== Homo sapiens SLC12A7, Solute carrier family 12 member 7 [Q9Y666] (entries 1 to 241 of 483) ==

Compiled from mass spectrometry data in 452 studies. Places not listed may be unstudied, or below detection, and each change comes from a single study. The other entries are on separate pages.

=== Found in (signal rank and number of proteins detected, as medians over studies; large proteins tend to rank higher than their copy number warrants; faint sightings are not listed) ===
• KYSE-270 cells [rank 890 of 8300 (1 study)]
• HCCLM3 cells [rank 770 of 5800 (1 study)]
• occipital cortex [rank 680 of 3800 (1 study)]
• temporal lobe [rank 830 of 3800 (1 study)]
• MKN45 cells [rank 750 of 2400 (1 study)]
• UMRC-2 cells [rank 790 of 2400 (1 study)]
• LM3 cells [rank 1200 of 5300 (1 study)]
• parietal cortex [rank 1100 of 3700 (1 study)]
• COR-L24 cells [rank 1600 of 8500 (1 study)]
• iPSC-derived midbrain progenitor cells [rank 1600 of 6700 (1 study)]
• Huh7 cells (Homo sapiens with MERS coronavirus) [rank 1700 of 6900 (1 study)]
• interventricular septum [rank 1500 of 5400 (1 study)]
• HT-29 cells [rank 1900 of 8300 (4 studies, 1300 to 3400)]
• blood [rank 1200 of 3400 (1 study)]
• U2OS cells [rank 1800 of 7400 (9 studies, middle half 1700 to 2300)]
• EBC-1 cells [rank 1500 of 5000 (2 studies, 1100 to 1900)]
• low-grade serous ovarian cancer cells [rank 1300 of 3400 (1 study)]
• GP2d cells [rank 1800 of 6200 (1 study)]
• HPAC cells [rank 1500 of 4300 (2 studies, 1100 to 1900)]
• hepatic stellate cells [rank 1800 of 6400 (1 study)]
• Huh7 cells (Homo sapiens with SARS coronavirus) [rank 1900 of 6500 (1 study)]
• infected red blood cells (Plasmodium falciparum with Homo sapiens) [rank 1000 of 1900 (1 study)]
• proximal tubular epithelial cells [rank 1900 of 6400 (1 study)]
• Panc-1 cells [rank 1900 of 6200 (6 studies, 890 to 2600)]
• colon organoids [rank 1800 of 5400 (2 studies, 1500 to 2100)]
• TT cells [rank 2200 of 8100 (1 study)]
• skin tumor [rank 2000 of 6500 (1 study)]
• kidney cortex [rank 2000 of 6200 (1 study)]
• SW620 cells [rank 2100 of 6700 (4 studies, 1800 to 2900)]
• patient-derived tumoroids [rank 2100 of 6600 (1 study)]
• LNCaP cells [rank 2000 of 6000 (7 studies, 1200 to 3100)]
• colorectal tumor [rank 2300 of 8000 (2 studies, 1900 to 2800)]
• colorectal adenoma [rank 1900 of 5200 (2 studies, 1300 to 2400)]
• CaOV3 cells [rank 1900 of 5000 (1 study)]
• pancreatic islets [rank 1800 of 4700 (1 study)]
• liver spheroids [rank 2100 of 5900 (1 study)]
• VCaP cells [rank 2200 of 6300 (2 studies, 1600 to 2700)]
• pancreatic neuroendocrine neoplasm [rank 2300 of 7000 (1 study)]
• SW1463 cells [rank 2500 of 8600 (1 study)]
• kidney tubulointerstitium [rank 2300 of 6800 (1 study)]
• kidney tubular epithelial cells [rank 2700 of 9200 (1 study)]
• 22Rv1 cells [rank 2200 of 6000 (4 studies, 1800 to 2800)]
• SW480 and SW620 cells [rank 1700 of 3700 (1 study)]
• iPSC-derived cardioids [rank 1900 of 4600 (1 study)]
• OVSAHO cells [rank 2000 of 5000 (1 study)]
• UPMD2 cells [rank 1600 of 3200 (1 study)]
• pancreatic cancer cells [rank 2400 of 7000 (2 studies, 2200 to 2700)]
• BT-474 cells [rank 2600 of 7700 (2 studies, 1600 to 3600)]
• prostate cancer cells [rank 2200 of 5500 (2 studies, 890 to 3500)]
• heart left ventricle [rank 2500 of 6800 (2 studies, 1900 to 3000)]
• iPSC-derived astrocytes [rank 2500 of 6800 (4 studies, 1400 to 4200)]
• SU.86.86 cells [rank 2700 of 7900 (1 study)]
• MCF7 and T47D cells [rank 2600 of 7400 (1 study)]
• OE33 cells [rank 2200 of 5500 (1 study)]
• CD4+ T cells [rank 2600 of 7700 (1 study)]
• colon goblet cells [rank 2500 of 6800 (1 study)]
• Calu-3 cells (Homo sapiens with Severe acute respiratory syndrome coronavirus 2) [rank 2600 of 7400 (3 studies, 1700 to 3700)]
• kidney tubules [rank 2100 of 5000 (1 study)]
• tumor [rank 2400 of 6200 (1 study)]
• testis [rank 2300 of 5700 (1 study)]
• enteroids [rank 2400 of 6300 (1 study)]
• A549-hACE2 cells (Homo sapiens with Severe acute respiratory syndrome coronavirus 2) [rank 2500 of 6700 (1 study)]
• A549 cells (Homo sapiens with Influenza A virus) [rank 2900 of 8800 (2 studies, 2100 to 3700)]
• hepatocyte-like cells [rank 1800 of 3300 (1 study)]
• intermediate monocytes [rank 2000 of 4100 (1 study)]
• A549-hACE2 cells [rank 2600 of 6700 (1 study)]
• H1944 cells [rank 1600 of 2700 (1 study)]
• Huh7 cells [rank 2700 of 7400 (9 studies, middle half 2300 to 4400)]
• pleura [rank 2400 of 5500 (1 study)]
• valve interstitial cells [rank 2800 of 7600 (1 study)]
• NUGC-4 cells [rank 1600 of 2300 (1 study)]
• gastric cancer cell lines [rank 2800 of 7500 (1 study)]
• medulla oblongata [rank 1800 of 2900 (1 study)]
• kidney [rank 2200 of 4500 (3 studies, 1800 to 2200)]
• nasal epithelium ALI culture (Homo sapiens with Severe acute respiratory syndrome coronavirus 2) [rank 2200 of 4300 (1 study)]
• ovarian carcinoma [rank 2200 of 4400 (1 study)]
• colorectal cancer organoids [rank 2700 of 6200 (3 studies, 1800 to 3800)]
• nasal epithelium ALI culture [rank 2200 of 4300 (1 study)]
• Hep3B2.1-7 cells [rank 2700 of 6600 (1 study)]
• neural stem cells [rank 3100 of 8400 (2 studies, 3000 to 3200)]
• intestinal organoid monolayers (Homo sapiens with microbial community) [rank 2700 of 6300 (1 study)]
• mammary xenograft tumor (Homo sapiens with Mus musculus) [rank 3100 of 8100 (1 study)]
• UPMM2 cells [rank 1900 of 3000 (1 study)]
• synovial membrane [rank 2900 of 7000 (1 study)]
• OV231 cells [rank 2900 of 7200 (1 study)]
• SUM159PT cells [rank 2800 of 6400 (3 studies, 2500 to 4000)]
• endothelial cells [rank 2300 of 4300 (1 study)]
• KM12C cells [rank 2900 of 6800 (1 study)]
• KG-1a cells [rank 2700 of 6000 (1 study)]
• AGS cells [rank 2600 of 5300 (3 studies, 2500 to 5000)]
• AsPC-1 cells [rank 2900 of 6700 (1 study)]
• bile duct [rank 2400 of 4600 (1 study)]
• Calu-3 cells [rank 3100 of 7400 (2 studies, 2600 to 3600)]
• A549-ACE2 cells (Homo sapiens with Severe acute respiratory syndrome coronavirus 2) [rank 2800 of 6000 (2 studies, 2200 to 3400)]
• glioblastoma cells [rank 3100 of 7200 (3 studies, 2000 to 4900)]
• iPSC-derived neural cells [rank 3300 of 8300 (1 study)]
• PNT1A cells [rank 2700 of 5300 (1 study)]
• MIA PaCa-2 cells [rank 3000 of 6500 (6 studies, 2200 to 4400)]
• C-28/I2 cells [rank 2300 of 3800 (1 study)]
• A549-ACE2 cells [rank 2900 of 6000 (2 studies, 2300 to 3400)]
• lung [rank 3700 of 9800 (2 studies, 3400 to 3900)]
• Ishikawa cells [rank 3100 of 6800 (1 study)]
• cerebral organoids [rank 3100 of 7200 (4 studies, 2600 to 4400)]
• BT-549 cells [rank 3200 of 7200 (2 studies, 2800 to 3500)]
• T47D cells [rank 2900 of 6200 (2 studies, 2100 to 3800)]
• H4 cells [rank 2700 of 5100 (1 study)]
• left ventricle [rank 3000 of 6200 (3 studies, 2700 to 3100)]
• jejunal enteroids [rank 3100 of 6700 (1 study)]
• low-grade serous ovarian carcinoma cell lines [rank 2800 of 5500 (1 study)]
• MCF10A cells [rank 3100 of 6800 (2 studies, 2500 to 3700)]
• brain [rank 2300 of 3800 (1 study)]
• transplanted colon organoids [rank 2600 of 4700 (1 study)]
• pancreatic duct-like organoids [rank 2700 of 5200 (2 studies, 2000 to 3400)]
• EGI-1 cells [rank 2900 of 5800 (1 study)]
• induced neurons [rank 3600 of 8700 (2 studies, 2400 to 4800)]
• monocyte-derived macrophages [rank 2900 of 5700 (4 studies, 2200 to 3000)]
• PC-3 cells [rank 3300 of 7200 (6 studies, 1900 to 4800)]
• MRC-5 cells [rank 3000 of 5900 (1 study)]
• iPSC-derived cardiomyocytes [rank 3100 of 6500 (3 studies, 2900 to 3700)]
• hepatic progenitor cells [rank 2300 of 3400 (1 study)]
• liver sinusoidal endothelial cells [rank 3200 of 6800 (1 study)]
• iPSC-derived microglia [rank 3200 of 6700 (2 studies, 2400 to 4000)]
• MV4-11 cells [rank 3300 of 7000 (4 studies, 390 to 4600)]
• Huh7 cells (Homo sapiens with Severe acute respiratory syndrome coronavirus 2) [rank 3400 of 7600 (1 study)]
• heart [rank 2600 of 4200 (1 study)]
• Jurkat cells [rank 3400 of 7500 (9 studies, middle half 2600 to 3500)]
• SW480 cells [rank 3600 of 7900 (5 studies, 2200 to 4600)]
• Caco-2 cells [rank 3200 of 6300 (2 studies, 1900 to 4500)]
• breast tumor [rank 3300 of 6700 (1 study)]
• olfactory mucosa [rank 2300 of 3300 (1 study)]
• induced hepatocytes [rank 3100 of 5900 (1 study)]
• KM12SM cells [rank 3300 of 6700 (1 study)]
• renal proximal tubular epithelial cells [rank 3500 of 7500 (1 study)]
• lentoid bodies [rank 3900 of 8700 (1 study)]
• cultured cancer cells [rank 3800 of 8300 (1 study)]
• myocardium [rank 3200 of 6000 (1 study)]
• iPSC-derived macrophages [rank 3500 of 7200 (2 studies, 3300 to 3800)]
• T24 cells [rank 3700 of 7700 (2 studies, 3100 to 4300)]
• KBM-7 cells [rank 3600 of 7500 (1 study)]
• Huh1 cells [rank 3200 of 5900 (2 studies, 2000 to 4400)]
• A549 cells [rank 3600 of 7300 (15 studies, middle half 3200 to 4100)]
• renal proximal tubular epithelial cells (Homo sapiens with BK polyomavirus) [rank 3600 of 7500 (1 study)]
• Caco-2 cells (Homo sapiens with Severe acute respiratory syndrome coronavirus 2) [rank 3400 of 6300 (2 studies, 2200 to 4500)]
• dermal fibroblasts [rank 3200 of 5800 (2 studies, 2800 to 3700)]
• MFM223 and MDA-MB-231 cells [rank 3500 of 6900 (1 study)]
• microglia [rank 3600 of 7200 (1 study)]
• D283 Med cells [rank 4100 of 9600 (1 study)]
• PSN1 cells [rank 4000 of 8900 (1 study)]
• A375 cells [rank 3800 of 8000 (3 studies, 3800 to 4700)]
• LM2 cells [rank 3600 of 7100 (1 study)]
• pancreas [rank 3400 of 6200 (1 study)]
• NCI-H660 cells [rank 4200 of 9500 (1 study)]
• induced pluripotent stem cells [rank 3800 of 7800 (11 studies, middle half 3500 to 4400)]
• NB1 cells [rank 3900 of 8300 (2 studies, 2800 to 5100)]
• pancreatic tumor [rank 3900 of 8200 (2 studies, 3900 to 4000)]
• MCF-7 cells [rank 3800 of 7800 (11 studies, middle half 3200 to 4200)]
• umbilical vein endothelial cells [rank 3400 of 5900 (2 studies, 3000 to 3800)]
• cardiac organoids [rank 3100 of 5100 (2 studies, 2200 to 4100)]
• LPS141 cells [rank 4000 of 8200 (1 study)]
• MRC-5 cells (Homo sapiens with Simian adenovirus Y25 with Severe acute respiratory syndrome coronavirus 2) [rank 3400 of 5900 (1 study)]
• HEK293 cells [rank 3800 of 7400 (14 studies, middle half 2500 to 4900)]
• 293T cells [rank 3800 of 7600 (1 study)]
• LS180 cells [rank 4600 of 11000 (1 study)]
• liver metastasis [rank 3700 of 7000 (1 study)]
• Merkel cell carcinoma xenograft tumor (Homo sapiens with Mus musculus) [rank 4600 of 11000 (1 study)]
• LS174T cells [rank 3400 of 6000 (1 study)]
• A549 cells (Homo sapiens with Simian adenovirus Y25 with Severe acute respiratory syndrome coronavirus 2) [rank 3500 of 6400 (1 study)]
• NCI-H1568 cells [rank 3800 of 7200 (1 study)]
• QBI-293 cells [rank 3700 of 7000 (1 study)]
• 293T cells (Homo sapiens with Severe acute respiratory syndrome coronavirus 2) [rank 3900 of 7600 (1 study)]
• MOLM-13 cells [rank 3600 of 6600 (2 studies, 2400 to 4800)]
• intestinal epithelial cell monolayers [rank 3300 of 5500 (1 study)]
• articular chondrocytes [rank 3800 of 7200 (1 study)]
• A549-ACE2 cells (Homo sapiens with Severe acute respiratory syndrome-related coronavirus) [rank 3400 of 5700 (1 study)]
• A673 cells [rank 3600 of 6300 (1 study)]
• T-REx-293 cells [rank 4300 of 8900 (1 study)]
• iPSC-derived cardiac cells [rank 3800 of 6800 (1 study)]
• astrocytes (Homo sapiens with Human immunodeficiency virus 1 with Severe acute respiratory syndrome coronavirus 2) [rank 3400 of 5600 (1 study)]
• astrocytes [rank 3400 of 5600 (1 study)]
• hepatocytes [rank 3300 of 5100 (1 study)]
• embryonic stem cells [rank 4300 of 9000 (3 studies, 3300 to 5800)]
• dermal microvascular endothelial cells [rank 3700 of 6700 (2 studies, 3500 to 3900)]
• astrocytes (Homo sapiens with Severe acute respiratory syndrome coronavirus 2) [rank 3400 of 5600 (1 study)]
• KG-1 cells [rank 3600 of 6000 (1 study)]
• brain microvascular endothelial cells [rank 3700 of 6500 (2 studies, 3700 to 3800)]
• RPMI-8226 cells [rank 3700 of 6200 (2 studies, 2800 to 4600)]
• iPSC-derived neurons [rank 4100 of 7500 (4 studies, 2900 to 4600)]
• NCI-H2030 cells [rank 4200 of 7900 (1 study)]
• ovarian tumor [rank 4100 of 7300 (3 studies, 1900 to 4200)]
• GSC456 glioblastoma stem cells [rank 4000 of 7000 (1 study)]
• liver [rank 3400 of 5200 (6 studies, 1200 to 4400)]
• placenta barrier model [rank 4100 of 7200 (1 study)]
• SNU-423 cells [rank 3900 of 6600 (1 study)]
• HepG2 cells [rank 4200 of 7800 (12 studies, middle half 3800 to 4600)]
• HEK293T cells [rank 4500 of 8700 (4 studies, 3100 to 6500)]
• HEK293T cells (Homo sapiens with Severe acute respiratory syndrome coronavirus 2) [rank 3500 of 5200 (1 study)]
• LNCaP AI cells [rank 4000 of 6700 (1 study)]
• TEX cells [rank 4000 of 6800 (1 study)]
• KM12 cells [rank 3600 of 5500 (2 studies, 2800 to 4300)]
• hESC-derived organoids [rank 4100 of 7200 (1 study)]
• HUVEC-CS cells [rank 3800 of 5900 (1 study)]
• colon mucosa [rank 3400 of 4900 (1 study)]
• MDA-MB-231 cells [rank 4000 of 6700 (8 studies, middle half 2900 to 4700)]
• neural progenitor cells [rank 4200 of 7500 (2 studies, 4200 to 4300)]
• OVCAR-3 cells [rank 4600 of 8700 (2 studies, 4200 to 4900)]
• mesangial cells [rank 4100 of 6800 (1 study)]
• blood outgrowth endothelial cells [rank 4500 of 8300 (1 study)]
• HCT116 cells [rank 4200 of 7200 (11 studies, middle half 3400 to 4300)]
• iPSC-derived dopaminergic neurons [rank 4600 of 8800 (1 study)]
• A549 cells (Homo sapiens with Influenza B virus) [rank 3600 of 5300 (1 study)]
• jejunal mucosa [rank 4100 of 6400 (1 study)]
• metastatic pancreatic ductal adenocarcinoma tumor [rank 4200 of 7000 (1 study)]
• LS1034 cells [rank 4500 of 7900 (1 study)]
• A-498 cells [rank 4400 of 7400 (1 study)]
• HUVEC [rank 4700 of 8500 (3 studies, 3800 to 5200)]
• MDA-MB-231-LM2 cells [rank 3900 of 5600 (1 study)]
• MOLT-4 cells [rank 4100 of 6100 (1 study)]
• jejunal enterocytes [rank 4100 of 6200 (1 study)]
• MM.1S cells [rank 4800 of 8300 (1 study)]
• lung adenocarcinoma cells [rank 4500 of 7100 (2 studies, 3300 to 5700)]
• DLD-1 cells [rank 4700 of 7800 (4 studies, 3200 to 5100)]
• MEL202 R625G-DEG cells [rank 4800 of 7900 (1 study)]
• cancer cell lines [rank 4400 of 6600 (1 study)]
• iPSC-derived neuronal cells [rank 4700 of 7600 (1 study)]
• NCI-H929 cells [rank 5000 of 8500 (1 study)]
• NCI-H1975 cells [rank 4800 of 7900 (1 study)]
• lung endothelial cells [rank 5000 of 8500 (1 study)]
• RKO cells [rank 4600 of 7100 (2 studies, 4100 to 5000)]
• liver endothelial cells [rank 5000 of 8400 (1 study)]
• embryoid bodies [rank 4700 of 7200 (1 study)]
• K562 cells [rank 4900 of 8100 (2 studies, 4600 to 5300)]
• retinal pigment epithelium [rank 4700 of 7100 (1 study)]
• endothelial colony forming cells [rank 5000 of 8300 (1 study)]
• T-ALL cells [rank 4800 of 7500 (1 study)]
• urothelial cells (Homo sapiens with BK polyomavirus) [rank 4800 of 7500 (1 study)]
• breast [rank 4700 of 7300 (1 study)]
• ARPE-19 cells [rank 5100 of 8300 (1 study)]
• fibroblasts (Homo sapiens with Human betaherpesvirus 5) [rank 4600 of 6900 (1 study)]
• SEM cells [rank 5000 of 8100 (1 study)]
• HAP1 cells [rank 4700 of 7100 (5 studies, 1800 to 5800)]
• kidney endothelial cells [rank 5200 of 8500 (1 study)]